**HNRNPR, Heterogeneous nuclear ribonucleoprotein R, Oryctolagus cuniculus**

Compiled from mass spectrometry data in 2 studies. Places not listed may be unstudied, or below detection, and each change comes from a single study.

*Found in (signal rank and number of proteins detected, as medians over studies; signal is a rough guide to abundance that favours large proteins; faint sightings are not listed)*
- liver [#410 of 1100 (1 study)]
- liver (Oryctolagus cuniculus with Rabbit haemorrhagic disease virus) [#520 of 1200 (1 study)]
- heart left ventricle [#1800 of 4300 (1 study)]